**ARFIP2 Arfaptin-2, Bos taurus**

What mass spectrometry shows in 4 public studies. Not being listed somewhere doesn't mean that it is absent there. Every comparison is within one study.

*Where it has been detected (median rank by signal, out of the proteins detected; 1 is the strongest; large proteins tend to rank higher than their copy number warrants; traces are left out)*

- submandibular gland | no. 1400 of 3100 (1 study)
- anterior pituitary | no. 2000 of 3800 (1 study)
- granulosa cells | no. 2600 of 4100 (1 study)
- arcuate nucleus | no. 2700 of 4300 (1 study)